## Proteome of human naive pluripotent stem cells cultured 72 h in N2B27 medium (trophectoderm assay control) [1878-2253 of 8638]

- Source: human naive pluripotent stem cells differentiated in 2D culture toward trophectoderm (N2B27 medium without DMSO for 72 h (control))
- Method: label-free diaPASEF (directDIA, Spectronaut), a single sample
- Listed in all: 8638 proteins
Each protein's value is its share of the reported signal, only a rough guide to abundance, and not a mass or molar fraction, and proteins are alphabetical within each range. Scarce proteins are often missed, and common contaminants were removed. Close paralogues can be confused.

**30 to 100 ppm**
Symbol	Protein id	Name
AACS	Q86V21	Acetoacetyl-CoA synthetase
ACO1	P21399	Cytoplasmic aconitate hydratase
ACOX1	Q15067	Peroxisomal acyl-coenzyme A oxidase 1
ACSL4	O60488	Long-chain-fatty-acid--CoA ligase 4
ACSS2	Q9NR19	Acetyl-coenzyme A synthetase, cytoplasmic
AFG2A	Q8NB90	ATPase family gene 2 protein homolog A
AGO1	Q9UL18	Protein argonaute-1
AGPS	O00116	Alkyldihydroxyacetonephosphate synthase, peroxisomal
AGRN	O00468	Agrin
AKAP8	O43823	A-kinase anchor protein 8
AKAP8L	Q9ULX6	A-kinase anchor protein 8-like
ALDH1A2	O94788	Retinal dehydrogenase 2
ALDH6A1	Q02252	Methylmalonate-semialdehyde/malonate-semialdehyde dehydrogenase [acylating], mitochondrial
ANKRD17	O75179	Ankyrin repeat domain-containing protein 17
ARFGAP1	Q8N6T3	ADP-ribosylation factor GTPase-activating protein 1
ARFGAP2	Q8N6H7	ADP-ribosylation factor GTPase-activating protein 2
ARHGAP32	A7KAX9	Rho GTPase-activating protein 32
ARID1A	O14497	AT-rich interactive domain-containing protein 1A
ARMC1	Q9NVT9	Armadillo repeat-containing protein 1
ARPC1A	Q92747	Actin-related protein 2/3 complex subunit 1A
ARPP19	P56211	cAMP-regulated phosphoprotein 19
ATF1	P18846	Cyclic AMP-dependent transcription factor ATF-1
ATP5MK	Q96IX5	ATP synthase F(0) complex subunit k, mitochondrial
ATP6AP1	Q15904	V-type proton ATPase subunit S1
ATP6V0A1	Q93050	V-type proton ATPase 116 kDa subunit a 1
AURKB	Q96GD4	Aurora kinase B
BAIAP2	Q9UQB8	BAR/IMD domain-containing adapter protein 2
BANF1	O75531	Barrier-to-autointegration factor
BLMH	Q13867	Bleomycin hydrolase
BLVRB	P30043	Flavin reductase (NADPH)
BPNT2	Q9NX62	Golgi-resident adenosine 3',5'-bisphosphate 3'-phosphatase
C9orf78	Q9NZ63	Splicing factor C9orf78
CBFA2T2	O43439	Protein CBFA2T2
CBFB	Q13951	Core-binding factor subunit beta
CCDC12	Q8WUD4	Coiled-coil domain-containing protein 12
CCDC47	Q96A33	PAT complex subunit CCDC47
CCDC9	Q9Y3X0	Coiled-coil domain-containing protein 9
CCS	O14618	Copper chaperone for superoxide dismutase
CD46	P15529	Membrane cofactor protein
CDC123	O75794	Translation initiation factor eIF2 assembly protein
CDC20	Q12834	Cell division cycle protein 20 homolog
CDC27	P30260	Cell division cycle protein 27 homolog
CDCA8	Q53HL2	Borealin
CDK7	P50613	Cyclin-dependent kinase 7
CENPF	P49454	Centromere protein F
CERT1	Q9Y5P4	Ceramide transfer protein
CFAP298	P57076	Cilia- and flagella-associated protein 298
CHD8	Q9HCK8	Chromodomain-helicase-DNA-binding protein 8
CHEK2	O96017	Serine/threonine-protein kinase Chk2
CHTF18	Q8WVB6	Chromosome transmission fidelity protein 18 homolog
CISD2	Q8N5K1	CDGSH iron-sulfur domain-containing protein 2
CKAP2	Q8WWK9	Cytoskeleton-associated protein 2
CLIP1	P30622	CAP-Gly domain-containing linker protein 1
COLGALT1	Q8NBJ5	Procollagen galactosyltransferase 1
COQ6	Q9Y2Z9	Ubiquinone biosynthesis monooxygenase COQ6, mitochondrial
CORO2A	Q92828	Coronin-2A
COX7A2	P14406	Cytochrome c oxidase subunit 7A2, mitochondrial
CRCP	O75575	DNA-directed RNA polymerase III subunit RPC9
CRIP2	P52943	Cysteine-rich protein 2
CRYZL1	O95825	Quinone oxidoreductase-like protein 1
CSK	P41240	Tyrosine-protein kinase CSK
CSRP2	Q16527	Cysteine and glycine-rich protein 2
CTCF	P49711	Transcriptional repressor CTCF
CTR9	Q6PD62	RNA polymerase-associated protein CTR9 homolog
CUL5	Q93034	Cullin-5
CWC15	Q9P013	Spliceosome-associated protein CWC15 homolog
CZIB	Q9NWV4	CXXC motif containing zinc binding protein
DAP3	P51398	Small ribosomal subunit protein mS29
DBN1	Q16643	Drebrin
DCAF13	Q9NV06	DDB1- and CUL4-associated factor 13
DCTN1	Q14203	Dynactin subunit 1
DCUN1D5	Q9BTE7	DCN1-like protein 5
DDI2	Q5TDH0	Protein DDI1 homolog 2
DDX20	Q9UHI6	Probable ATP-dependent RNA helicase DDX20
DDX41	Q9UJV9	Probable ATP-dependent RNA helicase DDX41
DDX43	Q9NXZ2	Probable ATP-dependent RNA helicase DDX43
DDX52	Q9Y2R4	Probable ATP-dependent RNA helicase DDX52
DGKA	P23743	Diacylglycerol kinase alpha
DHX30	Q7L2E3	ATP-dependent RNA helicase DHX30
DHX37	Q8IY37	Probable ATP-dependent RNA helicase DHX37
DIAPH3	Q9NSV4	Protein diaphanous homolog 3
DNAJB6	O75190	DnaJ homolog subfamily B member 6
DNAJC19	Q96DA6	Mitochondrial import inner membrane translocase subunit TIM14
DNTTIP2	Q5QJE6	Deoxynucleotidyltransferase terminal-interacting protein 2
DR1	Q01658	Protein Dr1
EARS2	Q5JPH6	Nondiscriminating glutamyl-tRNA synthetase EARS2, mitochondrial
ECE1	P42892	Endothelin-converting enzyme 1
EHD1	Q9H4M9	EH domain-containing protein 1
EI24	O14681	Etoposide-induced protein 2.4 homolog
EIF2B3	Q9NR50	Translation initiation factor eIF2B subunit gamma
ELP3	Q9H9T3	Elongator complex protein 3
EMC2	Q15006	ER membrane protein complex subunit 2
ERCC2	P18074	General transcription and DNA repair factor IIH helicase subunit XPD
ETFA	P13804	Electron transfer flavoprotein subunit alpha, mitochondrial
EXOC1	Q9NV70	Exocyst complex component 1
EXOSC1	Q9Y3B2	Exosome complex component CSL4
EXOSC7	Q15024	Exosome complex component RRP42
EXOSC8	Q96B26	Exosome complex component RRP43
FAM3C	Q92520	Protein FAM3C
FBP1	P09467	Fructose-1,6-bisphosphatase 1
FBXO22	Q8NEZ5	F-box only protein 22
FCHO2	Q0JRZ9	F-BAR domain only protein 2
FHL3	Q13643	Four and a half LIM domains protein 3
FKBP2	P26885	Peptidyl-prolyl cis-trans isomerase FKBP2
FKBP5	Q13451	Peptidyl-prolyl cis-trans isomerase FKBP5
FKBP8	Q14318	Peptidyl-prolyl cis-trans isomerase FKBP8
FLYWCH1	Q4VC44	FLYWCH-type zinc finger-containing protein 1
FNTB	P49356	Protein farnesyltransferase subunit beta
GALK1	P51570	Galactokinase
GCLM	P48507	Glutamate--cysteine ligase regulatory subunit
GDF15	Q99988	Growth/differentiation factor 15
GDI1	P31150	Rab GDP dissociation inhibitor alpha
GGCT	O75223	Gamma-glutamylcyclotransferase
GLMN	Q92990	Glomulin
GLUL	P15104	Glutamine synthetase
GMPPA	Q96IJ6	Mannose-1-phosphate guanylyltransferase regulatory subunit alpha
GMPPB	Q9Y5P6	Mannose-1-phosphate guanylyltransferase catalytic subunit beta
GNA11	P29992	Guanine nucleotide-binding protein subunit alpha-11
GNG12	Q9UBI6	Guanine nucleotide-binding protein G(I)/G(S)/G(O) subunit gamma-12
GOLGA2	Q08379	Golgin subfamily A member 2
GOLGA4	Q13439	Golgin subfamily A member 4
GOLPH3	Q9H4A6	Golgi phosphoprotein 3
GOPC	Q9HD26	Golgi-associated PDZ and coiled-coil motif-containing protein
GPKOW	Q92917	G-patch domain and KOW motifs-containing protein
GPNMB	Q14956	Transmembrane glycoprotein NMB
GPX4	P36969	Phospholipid hydroperoxide glutathione peroxidase GPX4
GRPEL1	Q9HAV7	GrpE protein homolog 1, mitochondrial
GSR	P00390	Glutathione reductase, mitochondrial
GTF2B	Q00403	Transcription initiation factor IIB
GTF2F2	P13984	General transcription factor IIF subunit 2
GTF3C3	Q9Y5Q9	General transcription factor 3C polypeptide 3
GTF3C4	Q9UKN8	General transcription factor 3C polypeptide 4
GYS1	P13807	Glycogen [starch] synthase, muscle
HBS1L	Q9Y450	HBS1-like protein
HDAC7	Q8WUI4	Histone deacetylase 7
HELLS	Q9NRZ9	Lymphoid-specific helicase
HELZ	P42694	Probable helicase with zinc finger domain
HP1BP3	Q5SSJ5	Heterochromatin protein 1-binding protein 3
HTT	P42858	Huntingtin
IMPA1	P29218	Inositol monophosphatase 1
INCENP	Q9NQS7	Inner centromere protein
INTS3	Q68E01	Integrator complex subunit 3
ITGA6	P23229	Integrin alpha-6
ITGB4	P16144	Integrin beta-4
ITGB5	P18084	Integrin beta-5
KDM3B	Q7LBC6	Lysine-specific demethylase 3B
KHDC3L	Q587J8	KH domain-containing protein 3
KIF23	Q02241	Kinesin-like protein KIF23
KIFBP	Q96EK5	KIF-binding protein
KLC1	Q07866	Kinesin light chain 1
KLC4	Q9NSK0	Kinesin light chain 4
KNL1	Q8NG31	Outer kinetochore KNL1 complex subunit KNL1
KPNA1	P52294	Importin subunit alpha-5
KRR1	Q13601	KRR1 small subunit processome component homolog
L1RE1	Q9UN81	LINE-1 retrotransposable element ORF1 protein
LAMB1	P07942	Laminin subunit beta-1
LANCL1	O43813	Glutathione S-transferase LANCL1
LARP4	Q71RC2	La-related protein 4
LARP4B	Q92615	La-related protein 4B
LAS1L	Q9Y4W2	Ribosomal biogenesis protein LAS1L
LCMT1	Q9UIC8	Leucine carboxyl methyltransferase 1
LIMA1	Q9UHB6	LIM domain and actin-binding protein 1
LIN7C	Q9NUP9	Protein lin-7 homolog C
LRCH4	O75427	Leucine-rich repeat and calponin homology domain-containing protein 4
LRRC40	Q9H9A6	Leucine-rich repeat-containing protein 40
LSG1	Q9H089	Large subunit GTPase 1 homolog
M6PR	P20645	Cation-dependent mannose-6-phosphate receptor
MAP1B	P46821	Microtubule-associated protein 1B
MAP1S	Q66K74	Microtubule-associated protein 1S
MAP4K4	O95819	Mitogen-activated protein kinase kinase kinase kinase 4
MAPK3	P27361	Mitogen-activated protein kinase 3
MCMBP	Q9BTE3	Mini-chromosome maintenance complex-binding protein
METAP2	P50579	Methionine aminopeptidase 2
METTL13	Q8N6R0	eEF1A lysine and N-terminal methyltransferase
MFAP1	P55081	Microfibrillar-associated protein 1
MMS19	Q96T76	MMS19 nucleotide excision repair protein homolog
MMTAG2	Q9BU76	Multiple myeloma tumor-associated protein 2
MORF4L2	Q15014	Mortality factor 4-like protein 2
MOV10	Q9HCE1	Helicase MOV-10
MPRIP	Q6WCQ1	Myosin phosphatase Rho-interacting protein
MRPL17	Q9NRX2	Large ribosomal subunit protein bL17m
MRPL19	P49406	Large ribosomal subunit protein bL19m
MRPL37	Q9BZE1	Large ribosomal subunit protein mL37
MRPL39	Q9NYK5	Large ribosomal subunit protein mL39
MRPL45	Q9BRJ2	Large ribosomal subunit protein mL45
MRPS16	Q9Y3D3	Small ribosomal subunit protein bS16m
MRPS18B	Q9Y676	Small ribosomal subunit protein mS40
MRPS22	P82650	Small ribosomal subunit protein mS22
MRPS26	Q9BYN8	Small ribosomal subunit protein mS26
MRPS6	P82932	Small ribosomal subunit protein bS6m
MRPS7	Q9Y2R9	Small ribosomal subunit protein uS7m
MRS2	Q9HD23	Magnesium transporter MRS2 homolog, mitochondrial
MT-ATP6	P00846	ATP synthase F(0) complex subunit a
MTR	Q99707	Methionine synthase
MVD	P53602	Diphosphomevalonate decarboxylase
MYO1C	O00159	Unconventional myosin-Ic
MYOF	Q9NZM1	Myoferlin
NAPA	P54920	Alpha-soluble NSF attachment protein
NCAPG	Q9BPX3	Condensin complex subunit 3
NCKAP1	Q9Y2A7	Nck-associated protein 1
NCOA5	Q9HCD5	Nuclear receptor coactivator 5
NDUFA4	O00483	Cytochrome c oxidase subunit NDUFA4
NDUFB4	O95168	NADH dehydrogenase [ubiquinone] 1 beta subcomplex subunit 4
NDUFV1	P49821	NADH dehydrogenase [ubiquinone] flavoprotein 1, mitochondrial
NEMF	O60524	Ribosome quality control complex subunit NEMF
NFYC	Q13952	Nuclear transcription factor Y subunit gamma
NIPSNAP2	O75323	Protein NipSnap homolog 2
NIT1	Q86X76	Deaminated glutathione amidase
NOB1	Q9ULX3	RNA-binding protein NOB1
NOC3L	Q8WTT2	Nucleolar complex protein 3 homolog
NOL7	Q9UMY1	U3 small nucleolar RNA-associated protein NOL7
NOP16	Q9Y3C1	Nucleolar protein 16
NOP53	Q9NZM5	Ribosome biogenesis protein NOP53
NOP9	Q86U38	Nucleolar protein 9
NPTN	Q9Y639	Neuroplastin
NRBP1	Q9UHY1	Nuclear receptor-binding protein
NSA2	O95478	Ribosome biogenesis protein NSA2 homolog
NSUN5	Q96P11	28S rRNA (cytosine-C(5))-methyltransferase
NT5DC1	Q5TFE4	5'-nucleotidase domain-containing protein 1
NUBP1	P53384	Cytosolic Fe-S cluster assembly factor NUBP1
NUFIP2	Q7Z417	FMR1-interacting protein NUFIP2
NUP88	Q99567	Nuclear pore complex protein Nup88
OGFR	Q9NZT2	Opioid growth factor receptor
OLFML3	Q9NRN5	Olfactomedin-like protein 3
OPA1	O60313	Dynamin-like GTPase OPA1, mitochondrial
ORMDL1	Q9P0S3	ORM1-like protein 1
PAAF1	Q9BRP4	Proteasomal ATPase-associated factor 1
PAFAH1B3	Q15102	Platelet-activating factor acetylhydrolase IB subunit alpha1
PALM2AKAP2	Q9Y2D5	PALM2-AKAP2 fusion protein
PAPOLA	P51003	Poly(A) polymerase alpha
PATL1	Q86TB9	Protein PAT1 homolog 1
PBRM1	Q86U86	Protein polybromo-1
PCID2	Q5JVF3	PCI domain-containing protein 2
PCNX1	Q96RV3	Pecanex-like protein 1
PDCD5	O14737	Programmed cell death protein 5
PDCD6	O75340	Programmed cell death protein 6
PDCL3	Q9H2J4	Phosducin-like protein 3
PDE12	Q6L8Q7	2',5'-phosphodiesterase 12
PGRMC2	O15173	Membrane-associated progesterone receptor component 2
PKP2	Q99959	Plakophilin-2
PKP4	Q99569	Plakophilin-4
PLCB1	Q9NQ66	1-phosphatidylinositol 4,5-bisphosphate phosphodiesterase beta-1
PLOD1	Q02809	Procollagen-lysine,2-oxoglutarate 5-dioxygenase 1
PLRG1	O43660	Pleiotropic regulator 1
PNKP	Q96T60	Bifunctional polynucleotide phosphatase/kinase
POFUT1	Q9H488	GDP-fucose protein O-fucosyltransferase 1
POLR1A	O95602	DNA-directed RNA polymerase I subunit RPA1
POLR1G	O15446	DNA-directed RNA polymerase I subunit RPA34
POLR2H	P52434	DNA-directed RNA polymerases I, II, and III subunit RPABC3
POTEKP	Q9BYX7	Putative beta-actin-like protein 3
PPAN	Q9NQ55	Suppressor of SWI4 1 homolog
PPIF	P30405	Peptidyl-prolyl cis-trans isomerase F, mitochondrial
PPM1A	P35813	Protein phosphatase 1A
PPP6C	O00743	Serine/threonine-protein phosphatase 6 catalytic subunit
PREB	Q9HCU5	Guanine nucleotide-exchange factor SEC12
PRIM2	P49643	DNA primase large subunit
PRPF38B	Q5VTL8	Pre-mRNA-splicing factor 38B
PTCD3	Q96EY7	Small ribosomal subunit protein mS39
PTPN1	P18031	Tyrosine-protein phosphatase non-receptor type 1
PTPN11	Q06124	Tyrosine-protein phosphatase non-receptor type 11
PTPN12	Q05209	Tyrosine-protein phosphatase non-receptor type 12
PTRH2	Q9Y3E5	Peptidyl-tRNA hydrolase 2, mitochondrial
PUS7	Q96PZ0	Pseudouridylate synthase 7 homolog
PXN	P49023	Paxillin
QDPR	P09417	Dihydropteridine reductase
QRICH1	Q2TAL8	Transcriptional regulator QRICH1
QRSL1	Q9H0R6	Glutamyl-tRNA(Gln) amidotransferase subunit A, mitochondrial
QTRT1	Q9BXR0	Queuine tRNA-ribosyltransferase catalytic subunit 1
RAD21	O60216	Double-strand-break repair protein rad21 homolog
RAD54L2	Q9Y4B4	Helicase ARIP4
RALA	P11233	Ras-related protein Ral-A
RAP2B	P61225	Ras-related protein Rap-2b
RAVER1	Q8IY67	Ribonucleoprotein PTB-binding 1
RBBP5	Q15291	Retinoblastoma-binding protein 5
RBBP7	Q16576	Histone-binding protein RBBP7
RBM15	Q96T37	RNA-binding protein 15
RBM26	Q5T8P6	RNA-binding protein 26
RBM42	Q9BTD8	RNA-binding protein 42
RBM6	P78332	RNA-binding protein 6
RCL1	Q9Y2P8	RNA 3'-terminal phosphate cyclase-like protein
RCOR3	Q9P2K3	REST corepressor 3
RDH13	Q8NBN7	Retinol dehydrogenase 13
RER1	O15258	Protein RER1
RHEB	Q15382	GTP-binding protein Rheb
RHOG	P84095	Rho-related GTP-binding protein RhoG
RIOX1	Q9H6W3	Ribosomal oxygenase 1
RMND1	Q9NWS8	Required for meiotic nuclear division protein 1 homolog
RPP30	P78346	Ribonuclease P protein subunit p30
RPRD1A	Q96P16	Regulation of nuclear pre-mRNA domain-containing protein 1A
RRM2B	Q7LG56	Ribonucleoside-diphosphate reductase subunit M2 B
RTF1	Q92541	RNA polymerase-associated protein RTF1 homolog
RTKN	Q9BST9	Rhotekin
RTN3	O95197	Reticulon-3
RTRAF	Q9Y224	RNA transcription, translation and transport factor protein
SAFB2	Q14151	Scaffold attachment factor B2
SALL4	Q9UJQ4	Sal-like protein 4
SAP30BP	Q9UHR5	SAP30-binding protein
SART1	O43290	U4/U6.U5 tri-snRNP-associated protein 1
SCAF4	O95104	SR-related and CTD-associated factor 4
SCAMP3	O14828	Secretory carrier-associated membrane protein 3
SCO1	O75880	Protein SCO1 homolog, mitochondrial
SCRIB	Q14160	Protein scribble homolog
SDAD1	Q9NVU7	Protein SDA1 homolog
SEC24A	O95486	Protein transport protein Sec24A
SERPINB1	P30740	Leukocyte elastase inhibitor
SETD3	Q86TU7	Actin-histidine N-methyltransferase
SH3GL1	Q99961	Endophilin-A2
SIRT1	Q96EB6	NAD-dependent protein deacetylase sirtuin-1
SLC25A16	P16260	Solute carrier family 25 member 16
SLC25A18	Q9H1K4	Mitochondrial glutamate carrier 2
SLC5A6	Q9Y289	Sodium-dependent multivitamin transporter
SLK	Q9H2G2	STE20-like serine/threonine-protein kinase
SMARCB1	Q12824	SWI/SNF-related matrix-associated actin-dependent regulator of chromatin subfamily B member 1
SMARCE1	Q969G3	SWI/SNF-related matrix-associated actin-dependent regulator of chromatin subfamily E member 1
SMC6	Q96SB8	Structural maintenance of chromosomes protein 6
SNX12	Q9UMY4	Sorting nexin-12
SNX27	Q96L92	Sorting nexin-27
SPCS3	P61009	Signal peptidase complex subunit 3
SPECC1L	Q69YQ0	Cytospin-A
SPTLC1	O15269	Serine palmitoyltransferase 1
SRP19	P09132	Signal recognition particle 19 kDa protein
SRPRA	P08240	Signal recognition particle receptor subunit alpha
SSR3	Q9UNL2	Translocon-associated protein subunit gamma
STK24	Q9Y6E0	Serine/threonine-protein kinase 24
STUB1	Q9UNE7	E3 ubiquitin-protein ligase CHIP
STXBP4	Q6ZWJ1	Syntaxin-binding protein 4
SULT1A1	P50225	Sulfotransferase 1A1
SUPT6H	Q7KZ85	Transcription elongation factor SPT6
SURF6	O75683	Surfeit locus protein 6
SYMPK	Q92797	Symplekin
TACC3	Q9Y6A5	Transforming acidic coiled-coil-containing protein 3
TBC1D4	O60343	TBC1 domain family member 4
TBRG4	Q969Z0	FAST kinase domain-containing protein 4
TDRP	Q86YL5	Testis development-related protein
THOC2	Q8NI27	THO complex subunit 2
TIMM13	Q9Y5L4	Mitochondrial import inner membrane translocase subunit Tim13
TK1	P04183	Thymidine kinase, cytosolic
TLN2	Q9Y4G6	Talin-2
TM9SF4	Q92544	Transmembrane 9 superfamily member 4
TMED5	Q9Y3A6	Transmembrane emp24 domain-containing protein 5
TMED7	Q9Y3B3	Transmembrane emp24 domain-containing protein 7
TMEM131L	A2VDJ0	Transmembrane protein 131-like
TMEM205	Q6UW68	Transmembrane protein 205
TMEM214	Q6NUQ4	Transmembrane protein 214
TMEM43	Q9BTV4	Transmembrane protein 43
TOP3B	O95985	DNA topoisomerase 3-beta-1
TRAPPC2L	Q9UL33	Trafficking protein particle complex subunit 2-like protein
TRIM24	O15164	Transcription intermediary factor 1-alpha
TRIP13	Q15645	Pachytene checkpoint protein 2 homolog
TSG101	Q99816	Tumor susceptibility gene 101 protein
TTC4	O95801	Tetratricopeptide repeat protein 4
TTK	P33981	Dual specificity protein kinase TTK
TUBG1	P23258	Tubulin gamma-1 chain
TXLNA	P40222	Alpha-taxilin
UBE2O	Q9C0C9	(E3-independent) E2 ubiquitin-conjugating enzyme
UBE2T	Q9NPD8	Ubiquitin-conjugating enzyme E2 T
UCHL5	Q9Y5K5	Ubiquitin carboxyl-terminal hydrolase isozyme L5
UCK2	Q9BZX2	Uridine-cytidine kinase 2
UNG	P13051	Uracil-DNA glycosylase
UQCRB	P14927	Cytochrome b-c1 complex subunit 7
URB1	O60287	Nucleolar pre-ribosomal-associated protein 1
UROD	P06132	Uroporphyrinogen decarboxylase
UTP14A	Q9BVJ6	U3 small nucleolar RNA-associated protein 14 homolog A
UTP25	Q68CQ4	U3 small nucleolar RNA-associated protein 25 homolog
VAMP8	Q9BV40	Vesicle-associated membrane protein 8
VAV2	P52735	Guanine nucleotide exchange factor VAV2
VIM	P08670	Vimentin
VKORC1	Q9BQB6	Vitamin K epoxide reductase complex subunit 1
WDR4	P57081	tRNA (guanine-N(7)-)-methyltransferase non-catalytic subunit WDR4
XPNPEP1	Q9NQW7	Xaa-Pro aminopeptidase 1
YTHDF3	Q7Z739	YTH domain-containing family protein 3
ZC3H14	Q6PJT7	Zinc finger CCCH domain-containing protein 14
ZNF318	Q5VUA4	Zinc finger protein 318
ZNF598	Q86UK7	E3 ubiquitin-protein ligase ZNF598
ZNF808	Q8N4W9	Zinc finger protein 808
ZNF91	Q05481	Zinc finger protein 91